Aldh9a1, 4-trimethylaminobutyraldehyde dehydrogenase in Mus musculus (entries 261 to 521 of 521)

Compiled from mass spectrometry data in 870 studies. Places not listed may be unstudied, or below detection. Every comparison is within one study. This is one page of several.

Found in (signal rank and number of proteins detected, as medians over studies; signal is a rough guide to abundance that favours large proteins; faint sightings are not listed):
- bone marrow stromal cells [no. 500 of 800 (1 study)]
- cortex [no. 1100 of 4200 (3 studies, 1000 to 1200)]
- medial forebrain bundle [no. 680 of 1500 (1 study)]
- cortical GFP-negative cells [no. 1100 of 3900 (2 studies, 900 to 1300)]
- calvarial osteoblasts [no. 1200 of 4800 (1 study)]
- inhibitory forebrain neurons [no. 1100 of 3800 (1 study)]
- Pfa1 embryonic fibroblasts [no. 950 of 2800 (1 study)]
- striatum [no. 1300 of 5400 (8 studies, middle half 1100 to 1600)]
- left ventricle [no. 1300 of 4800 (5 studies, 960 to 1600)]
- Y1 cells [no. 1100 of 3400 (1 study)]
- bEnd.3 cells [no. 1300 of 5300 (2 studies, 1200 to 1500)]
- hippocampus [no. 1200 of 4200 (43 studies, middle half 940 to 1500)]
- anterior presomitic mesoderm [no. 1600 of 7500 (1 study)]
- trachea [no. 670 of 1300 (1 study)]
- diaphragm [no. 1500 of 6100 (1 study)]
- head [no. 1400 of 5800 (1 study)]
- back skin dermis [no. 820 of 1900 (1 study)]
- cerebral cortex [no. 1300 of 4800 (14 studies, middle half 960 to 2000)]
- ascites [no. 740 of 1500 (2 studies, 740 to 750)]
- E0771 cells [no. 1500 of 6000 (1 study)]
- colon tuft cells [no. 560 of 830 (1 study)]
- muscle-tendon junction [no. 1100 of 3400 (1 study)]
- nucleus accumbens [no. 860 of 1900 (3 studies, 810 to 990)]
- suprachiasmatic nucleus [no. 770 of 1500 (1 study)]
- intestinal smooth muscle [no. 620 of 960 (1 study)]
- skin [no. 1000 of 2600 (4 studies, 640 to 1300)]
- colon secretory progenitor cells [no. 690 of 1100 (1 study)]
- C2C12 myoblasts [no. 850 of 1700 (1 study)]
- EpH4 cells [no. 880 of 1800 (1 study)]
- somites [no. 1800 of 7500 (1 study)]
- saliva [no. 1100 of 2700 (1 study)]
- kidney medullary cells [no. 1400 of 4200 (1 study)]
- primary myoblasts [no. 1500 of 5000 (2 studies, 650 to 2400)]
- neocortex [no. 1500 of 5100 (1 study)]
- GT1-7 cells [no. 1300 of 3700 (1 study)]
- blood plasma [no. 720 of 1100 (5 studies, 270 to 1300)]
- mixed forebrain culture [no. 1300 of 3300 (1 study)]
- embryonic fibroblasts [no. 1600 of 4800 (26 studies, middle half 1200 to 1700)]
- CT26 cells [no. 1000 of 2100 (1 study)]
- colon crypt stem cells [no. 900 of 1600 (1 study)]
- neural stem cells [no. 1400 of 3600 (4 studies, 540 to 1700)]
- heart [no. 1500 of 4200 (25 studies, middle half 1200 to 1600)]
- cone photoreceptors [no. 760 of 1100 (1 study)]
- ventral mesencephalon [no. 880 of 1500 (1 study)]
- hippocampal neurons [no. 2000 of 7300 (2 studies, 1500 to 2500)]
- cortical neurons (Mus musculus with West Nile virus) [no. 1600 of 4800 (1 study)]
- primary neurons [no. 2200 of 9200 (1 study)]
- Pfa1 cells [no. 1500 of 4100 (1 study)]
- forebrain excitatory neurons [no. 1600 of 4700 (1 study)]
- colon absorptive progenitor cells [no. 950 of 1600 (1 study)]
- medial prefrontal cortex [no. 1200 of 2400 (1 study)]
- caudate putamen [no. 910 of 1500 (1 study)]
- cortical neurons [no. 1800 of 5200 (8 studies, middle half 1600 to 2000)]
- mammary tumor cells [no. 1300 of 2800 (2 studies)]
- cerebrospinal fluid [no. 1100 of 2000 (2 studies, 980 to 1200)]
- hepatoma cells [no. 2300 of 8600 (1 study)]
- forepaw [no. 1500 of 3500 (1 study)]
- back skin [no. 1500 of 3600 (1 study)]
- pulmonary artery smooth muscle cells [no. 1200 of 2200 (1 study)]
- colon enterocytes [no. 990 of 1500 (1 study)]
- intestinal crypts [no. 1600 of 3800 (2 studies, 1400 to 1700)]
- aortic root [no. 1300 of 2400 (1 study)]
- dentate gyrus granule cell layer [no. 1600 of 3700 (1 study)]
- spinal cord neural stem cells [no. 1900 of 5400 (1 study)]
- cortico-hippocampal neurons [no. 1600 of 3800 (1 study)]
- skeletal muscle [no. 1600 of 3600 (7 studies, 910 to 3300)]
- cultured hippocampal neurons [no. 1800 of 4400 (1 study)]
- hippocampal graft (Homo sapiens with Mus musculus) [no. 2300 of 7600 (1 study)]
- CLU177 cells [no. 1700 of 4100 (1 study)]
- rectus femoris muscle [no. 1400 of 2700 (1 study)]
- pericytes [no. 1900 of 5000 (1 study)]
- TtT/GF cells [no. 1200 of 2000 (1 study)]
- superior mesenteric artery [no. 1400 of 2400 (1 study)]
- Purkinje cells [no. 1500 of 2600 (1 study)]
- heart infarct border zone [no. 1500 of 2900 (1 study)]
- tail tendon [no. 1400 of 2300 (1 study)]
- cardiac endothelial cells [no. 1400 of 2100 (1 study)]
- cardiac outflow tract [no. 2400 of 6200 (1 study)]
- C2C12 myotubes [no. 1900 of 3700 (4 studies, 1400 to 3700)]
- frontal cortex [no. 2300 of 5400 (2 studies, 330 to 4200)]
- renal proximal tubule cells [no. 1400 of 2000 (1 study)]
- olfactory bulb [no. 1900 of 3600 (3 studies, 950 to 4200)]
- muscle stem cells [no. 2400 of 5900 (2 studies, 1600 to 3200)]
- pancreatic ductal adenocarcinoma xenograft (Homo sapiens with Mus musculus) [no. 1700 of 2800 (1 study)]
- hippocampal CA pyramidal cell layer [no. 2000 of 3800 (1 study)]
- soleus muscle [no. 2300 of 4800 (5 studies, 1300 to 2700)]
- embryonic cerebral cortex [no. 2700 of 6200 (2 studies, 2500 to 2900)]
- muscle [no. 2200 of 3500 (1 study)]

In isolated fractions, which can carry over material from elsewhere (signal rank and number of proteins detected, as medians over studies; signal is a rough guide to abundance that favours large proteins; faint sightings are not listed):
- liver, cytoplasm [no. 150 of 6600 (1 study)]
- lung, extracellular vesicles [no. 120 of 3600 (1 study)]
- liver, post-nuclear supernatant [no. 140 of 3800 (1 study)]
- Melan-A cells, extracellular vesicles [no. 70 of 830 (1 study)]
- bone marrow, cytoplasm [no. 290 of 7300 (1 study)]
- liver, membranes [no. 210 of 3500 (1 study)]
- liver, extracellular vesicles [no. 130 of 1400 (1 study)]
- kidney, mitochondria [no. 120 of 1100 (2 studies, 88 to 160)]
- primary hepatocytes, insoluble fraction [no. 200 of 2200 (1 study)]
- small intestine, extracellular vesicles [no. 130 of 900 (1 study)]
- kidney tubular epithelial cells, mitochondria [no. 170 of 1400 (1 study)]
- brain microvessels, microvascular fragments [no. 450 of 9100 (1 study)]
- kidney, extracted fraction [no. 250 of 2300 (1 study)]
- liver, extracellular matrix [no. 290 of 2800 (1 study)]
- mouse embryonic fibroblasts, extracellular vesicles [no. 110 of 380 (1 study)]
- liver, mitochondria [no. 220 of 1600 (9 studies, middle half 190 to 270)]
- 67NR cells, extracellular vesicles [no. 130 of 510 (1 study)]
- blood plasma, extracellular vesicles [no. 230 of 1500 (1 study)]
- bone marrow, membranes [no. 590 of 8500 (1 study)]
- primary hepatocytes, culture medium [no. 350 of 2900 (1 study)]
- bone marrow neutrophils, neutrophil extracellular traps [no. 450 of 4600 (1 study)]
- Renca cells, extracellular vesicles [no. 200 of 840 (1 study)]
- stem cells, chromatin [no. 470 of 4300 (1 study)]
- bone marrow-derived macrophages, culture medium [no. 250 of 1200 (1 study)]
- cultured cancer cell lines, extracellular vesicles [no. 270 of 1400 (1 study)]
- bone marrow c-Kit+ cells, culture medium [no. 240 of 1000 (1 study)]
- brown adipose tissue, mitochondria [no. 260 of 1200 (4 studies, 160 to 360)]
- MIN6 cells, extracellular vesicles [no. 260 of 1100 (1 study)]
- blood serum, depleted of abundant proteins [no. 330 of 1700 (2 studies, 180 to 480)]
- embryonic stem cells, cytosol [no. 470 of 3300 (1 study)]
- testis, 80S ribosomes [no. 310 of 1400 (1 study)]
- brain, membranes [no. 280 of 1100 (1 study)]
- MH-S cells, extracellular vesicles [no. 540 of 4300 (1 study)]
- hepatocytes, culture medium [no. 310 of 1400 (1 study)]
- gonadal white adipocytes, culture medium [no. 760 of 6900 (1 study)]
- intestinal organoids, mitochondria [no. 490 of 2700 (1 study)]
- small intestinal epithelial cells, cytosol [no. 710 of 4900 (1 study)]
- bone marrow neutrophils, neutrophil extracellular traps (Mus musculus with SFTS virus) [no. 670 of 4200 (1 study)]
- kidney, nuclear extract [no. 920 of 7200 (1 study)]
- embryonic stem cells, nucleus [no. 720 of 4200 (1 study)]
- RAW264.7 cells, phagosomes [no. 590 of 2800 (1 study)]
- heart left ventricle, soluble fraction [no. 840 of 5500 (1 study)]
- T-cell blasts, T-cell immunological synaptosomes [no. 660 of 3300 (1 study)]
- mesothelial cells, membranes [no. 910 of 6000 (1 study)]
- brain, mitochondria [no. 610 of 2700 (2 studies, 560 to 660)]
- mesothelial cells, cytosol [no. 770 of 4200 (1 study)]
- liver, nuclear extract [no. 980 of 6500 (1 study)]
- heart, mitochondria [no. 500 of 1700 (1 study)]
- hippocampus, cytosol [no. 1100 of 7800 (1 study)]
- pancreas, soluble fraction [no. 790 of 4000 (1 study)]
- T-cell blasts, exosomes [no. 740 of 3500 (1 study)]
- pancreatic cancer cells, culture medium [no. 690 of 2800 (1 study)]
- small intestinal epithelial cells, membranes [no. 1100 of 6400 (1 study)]
- hepatic stellate cells, cytosol [no. 760 of 3100 (1 study)]
- iKras PDAC cells, OOPS organic phase [no. 720 of 2800 (1 study)]
- dermal microvascular endothelial cells, extracellular vesicles [no. 800 of 3300 (1 study)]
- 8661 pancreatic cancer cells, culture medium [no. 720 of 2600 (1 study)]
- brown adipocytes, mitochondria [no. 810 of 3200 (1 study)]
- primary myoblasts, cytoplasm [no. 920 of 3800 (1 study)]
- liver, nucleus [no. 790 of 2800 (1 study)]
- cerebral cortex, cytosol [no. 1400 of 8200 (1 study)]
- brain, synaptoneurosomes [no. 1000 of 4300 (1 study)]
- retina photoreceptor segments, photoreceptor segments [no. 880 of 3000 (1 study)]
- C2C12 cells, cytoplasm [no. 1300 of 6900 (1 study)]
- retina outer nuclear layer, outer nuclear layer [no. 920 of 3200 (1 study)]
- cortical neuron neurites, neurites [no. 1100 of 4500 (1 study)]
- cancer-associated fibroblasts, culture medium [no. 980 of 3400 (1 study)]
- cerebral cortex, synaptosomes [no. 1500 of 8100 (1 study)]
- hippocampus, synaptosomes [no. 1700 of 8100 (1 study)]
- epiblast stem cells, chromatin [no. 1200 of 4000 (1 study)]
- striatum, synaptosomes [no. 1700 of 7800 (1 study)]
- brain and spinal cord, myelin [no. 1300 of 4400 (1 study)]
- cortical neuron soma, soma [no. 1600 of 5800 (1 study)]
- cerebral cortex, synaptoneurosomes [no. 2200 of 8600 (1 study)]
- lung, nuclear extract [no. 2100 of 7400 (1 study)]

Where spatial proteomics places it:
- cytosol [RAW264.7 cells]
- mitochondrion (UniProt gives cytoplasm and cytosol) [cortical neurons]
- cytoplasm [liver]

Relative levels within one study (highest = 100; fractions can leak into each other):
- kidney mitochondria 100, liver mitochondria 75, brown adipose tissue mitochondria 25, heart mitochondria 3
- kidney 100, liver 93, spleen 63, cerebellum 48, down to skeletal muscle 34
- kidney 100, liver 75, brain 30
- kidney 100, lung 20, thymus 10, spleen 8
- 4-cell embryo 100, late 2-cell embryo 89, morula 82, late 1-cell embryo 77, down to blastocyst 27
- tendon 100, muscle-tendon junction 42, skeletal muscle 31
- kidney 100, liver 95, brain 19
- kidney 100, liver 82, small intestine 55, gonadal adipose tissue 37, down to skeletal muscle 5
- sciatic nerve 100, dorsal spinal cord 87, dorsal root ganglion 77, paw skin 38
- fractions of neural stem cells: cytosol 100, whole 55, nucleus 13
- cerebellum 100, septum 85, tectum 80, striatum 65, down to hippocampus 45

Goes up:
- secreted proteins in concentrated culture supernatant of mouse 9091 pancreatic cancer cells | trametinib plus nintedanib (3 days) vs untreated | 3.3× (n=3)
- secreted proteins in concentrated culture supernatant of mouse 9091 pancreatic cancer cells | trametinib plus nintedanib (7 days) vs untreated | 3.4× (n=3)
- adipocyte-derived extracellular vesicles from epididymal white adipose tissue of male C57BL/6J mice, isolated by ultracentrifugation | obese vs lean mice, ultracentrifugation-isolated AdEVs | 2× (n=4)
- aorta segments of adult male Ldlr-/- mice | angiotensin II infusion vs saline | 1.5× (n=48)
- single pre-implantation mouse embryos | L-carnitine vs none, both under mTOR inhibitor for 5 days | 1.8× (n=4)
- single pre-implantation mouse embryos | CPT1 inhibitor vs none, both under mTOR inhibitor for 5 days | 1.6× (n=4)
- blood plasma of haptoglobin-knockout mice | 5 days after Trypanosoma brucei brucei infection vs before infection, in haptoglobin-knockout mice | 2.9× (n=4)
- C2C12 mouse myotubes | sorafenib vs DMSO | 2.3× (n=3)
- cerebellar synaptosomes of postnatal day 14 mice | Cstb knockout vs wild type | 1.7× (n=5)
- mouse embryonic stem cells (E14TG2a) differentiated towards epiblast-like cells | 48 h of epiblast-like cell induction vs untreated | 1.7× (n=4)
- mouse embryonic stem cells (E14TG2a) differentiated towards epiblast-like cells | 72 h of epiblast-like cell induction vs untreated | 3× (n=4)
- mouse E14Tg2a embryonic stem cells | 2iL to serum/LIF for 7 days vs 2iL | 1.5× (n=3)
- epididymal visceral white adipose tissue of mice | 4 weeks high-fat diet then 4 weeks chow vs 8 weeks regular chow | 1.6× (n=5)
- gastrocnemius muscle of adult male mice | COX10 knockout vs wild type | 2.3× (n=3)
- mini-gut organoids grown from mouse Lgr5+ intestinal stem cells in Matrigel | differentiated enterocyte-like state (Wnt inhibition with IWP-2) vs crypt-like state (Wnt stimulation with CHIR99021) | 2.7× (n=3)
- mini-gut organoids grown in Matrigel from mouse Lgr5+ intestinal stem cells | differentiated (Wnt inhibition, IWP-2) vs crypt-like (Wnt stimulation, CHIR99021) | 2.6× (n=3)
- kidney of C57BL/6J mice | 4 weeks vs 1 week of age | 3.5× (n=10)
- Slc33a1 knockout KPK mouse lung cancer cells | Slc33a1 knockout with empty vector vs Slc33a1 cDNA add-back | 1.3× (n=3)
- liver of C57BL/6J mice | 4 weeks vs 1 week of age | 1.7× (n=10)
- liver of female Lal-/- (lysosomal acid lipase-deficient) mice | lanifibranor (30 mg/kg, 21 days) vs vehicle | 1.6× (n=4)
- oocytes isolated from mouse ovaries | postnatal day 5 vs day 2 | 1.9× (n=6)
- primary hepatocytes isolated from liver of adult male C57BL/6NTac mice and 2D-cultured vs liver of adult male C57BL/6NTac mice | 24 h 2D culture of primary hepatocytes vs whole liver | 2.8× (n=8)

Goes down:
- conditioned medium of lethally irradiated mouse 3T3-J2 fibroblast feeder cells | low-quality vs standard-quality feeder layer, medium at 16 h | quantified only in SQ 16 h (n=3)
- primary B cells from mouse lymph nodes, activated in culture | LPS + IL-4 stimulation vs naive | 1.5× (n=3)
- primary B cells from mouse lymph nodes | activated vs naive | 1.6× (n=3)
- CD19+ B cells sorted from lymph nodes of adult C57BL/6 mice | LPS and IL-4 (24 h) vs naive | 1.5× (n=3)
- B cells purified from lymph nodes of adult C57BL/6 mice | anti-CD40 + IL-4 (40 h) vs naive | 1.5× (n=3)
- blastocysts from C57BL/6J female x PWK/PhJ male mice, cultured in vitro from 8-cell embryos vs full-grown oocytes of C57BL/6J female mice | blastocyst vs full-grown oocyte | 4.9× (n=2)
- single pre-implantation mouse embryos | mTOR inhibitor (5 days) vs normal E4.5 | 2× (n=4)
- interscapular brown adipose tissue of mice | high-fat diet vs normal chow diet | 1.6× (n=4)
- CD8+ T cells from wild-type mice | CD3/CD28 stimulation for 48 h vs not stimulated, Foxk1 knockout | 1.8× (n=4)
- EpCAM+ colonic epithelial cells sorted from distal colon of C57BL/6 mice | wild-type C. rodentium-attached cells (6 dpi) vs uninfected | 1.4× (n=3)
- mouse E14Tg2a embryonic stem cells | 2iL to serum/LIF for 1 day vs 2iL | 1.6× (n=3)
- 46C mouse embryonic stem cells | 2i + LIF medium vs serum + LIF medium | 1.6× (n=2)
- ultrapure mitochondria isolated from hearts of 17-week-old mice | Ssbp1 knockout vs control | 1.8× (n=5)
- Percoll-purified mitochondria from hearts of mice | Tfam knockout vs control | 1.7× (n=2)
- Percoll-purified mitochondria from hearts of mice | Mterf4 knockout vs control | 1.8× (n=4)
- Percoll-purified mitochondria from hearts of mice | Lrpprc knockout vs control at 7 weeks of age | 1.5× (n=4)
- hearts of mice | Rbm20-R636Q homozygous (DCM) vs wild type, both given PBS | 1.6× (n=4)
- NP-40 soluble fraction of left ventricles of 14-17 week old mice | Rbm20 R636Q knock-in vs wild type | 1.3× (n=6)
- paraffin-embedded ileum of female C57BL/6 mice | Schistosoma mansoni infection (7 weeks) vs uninfected | 3.8× (n=3)
- paraffin-embedded ileum of female C57BL/6 mice | 7 weeks vs 5 weeks after Schistosoma mansoni infection | 4.1× (n=3)
- kidney of adult mice | unilateral ureteral obstruction vs sham operation | 5.1× (n=5)
- liver of C57BL/6N-background mice | Apc/Smad4 intestinal cancer cachexia vs wild-type littermates, females | 1.5× (n=2)
- liver of C57BL/6N-background mice | Apc/Smad4 intestinal cancer cachexia vs wild-type littermates, males | 1.4× (n=2)
- liver of BALB/c nude mice | SEKI melanoma xenograft cachexia vs tumour-free controls, females | 1.5× (n=2)
- liver of BALB/c nude mice | SEKI melanoma xenograft cachexia vs tumour-free controls, males | 1.4× (n=2)
- liver of male C57BL/6 mice | CCl4 vs olive oil control | 1.4× (n=3)
- liver of LAP-tTA/tetO-MYC mice | MYC-driven hepatocellular carcinoma (MYC on) vs normal liver (MYC off) | 2.4× (n=9)
- livers of adult female mice after 24 h fasting | hepatocyte Tsc1 knockout with RagA GTP vs wild type | 2× (n=4)
- liver of mice | liver-specific Lonp1 knockout vs wild type | 1.8× (n=3)
- cytoplasmic fraction of livers from 3-month-old C57BL/6 mice | hepatocyte-specific Atg7 knockout vs control | 1.8×
- cytoplasmic fraction of livers from 3-month-old C57BL/6 mice | hepatocyte Atg7 knockout with p62 S351A vs control | 1.5×
- liver of mice | long-acting glucagon analogue vs vehicle, chow diet | 1.6× (n=4)
- flow-sorted splenic CD4+ T cells from Plasmodium chabaudi-infected mice at day 6 of infection | activated (CD11a-positive) vs control (CD11a-negative) CD4+ T cells, in P2rx7 knockout mice | 2× (n=3)

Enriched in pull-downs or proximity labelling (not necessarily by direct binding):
- immunoprecipitates from the cytoplasmic fraction of mouse B16 melanoma cells | anti-EZH2 pull-down vs IgG control | quantified only in EZH2 IP (n=3)
- streptavidin pull-downs of biotin-tetrazine clicked proteins from mouse DC2.4 dendritic cells | 10 µM sterculic acid vs vehicle, no LPS | 2× (n=3)
- streptavidin pull-downs of biotin-tetrazine clicked proteins from mouse DC2.4 dendritic cells | 10 µM sterculic acid vs vehicle, both after 100 ng/mL LPS for 24 h | 2.4× (n=3)
- acyl-biotin exchange pull-downs from immortalized mouse bone marrow-derived macrophages | hydroxylamine-treated vs no-hydroxylamine control, untreated cells | 3× (n=3)
- acyl-biotin exchange pull-downs from immortalized mouse bone marrow-derived macrophages | hydroxylamine-treated vs no-hydroxylamine control, LPS-stimulated cells | 3.3× (n=3)
- streptavidin pull-downs from mouse N2a cells stably expressing myc-APEX2-CCNF | APEX2-CCNF biotinylation with biotin-phenol vs without biotin-phenol | 2.9× (n=3)

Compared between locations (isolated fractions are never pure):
- Mus musculus | brain capillary fraction vs whole brain lysate | 1.5× higher (n=4)
- Mus musculus | isolated brain endothelial cells vs full brain tissue | 2.1× higher (n=4)
- Mus musculus | cerebellum vs frontal cortex | 1.8× higher (n=8)
- Mus musculus | GFP-positive interneurons vs GFP-negative cells, both from sham mice | 3.1× lower (n=6)
- Mus musculus | GFP-positive interneurons vs GFP-negative cells, both sham | 3× lower (n=6)
- fractions of E14 mouse embryonic stem cells | nuclear extract vs cytosolic fraction | 4.9× lower (n=2)
- FACS-sorted cells from mouse embryonic stem cell-derived gastruloids | RFP-positive vs reporter-negative cells | 1.8× higher (n=3)
- Mus musculus mitochondria | heart vs brown adipose tissue | 9× lower (n=5)
- Mus musculus | kidney vs brain | 3.3× higher (n=2)
- Mus musculus | kidney vs brain | 5.1× higher (n=2)
- Mus musculus | abscess vs cortex, 4 days post infection | 3× lower (n=3)
- Mus musculus mitochondria | liver vs heart | 27× higher (n=5)
- Mus musculus | liver vs brain | 2.5× higher (n=2)
- Mus musculus | liver vs brain | 4.9× higher (n=2)
- Mus musculus | lung vs kidney | 5.6× lower (n=3)
- Mus musculus membranes | lung vs liver | 24× lower (n=3)
- Mus musculus nuclear extract | lung vs liver, ZT10 | 8.2× lower (n=3)
- mouse neural stem cells | nucleus vs whole cell input | 4.2× lower (n=4)
- mouse neural stem cells | nucleus vs cytosol | 7.2× lower (n=4)
- Mus musculus | podocytes vs endothelial cells | 1.8× higher (n=5)
- Mus musculus T-cell blasts | exosomes vs parental cell lysate | 1.8× lower (n=3)
- soleus muscle of mice, dissected into parts | tendon vs central muscle | 3.2× higher (n=4)
- soleus muscle of mice, dissected into parts | tendon vs muscle-tendon junction | 2.2× higher (n=4)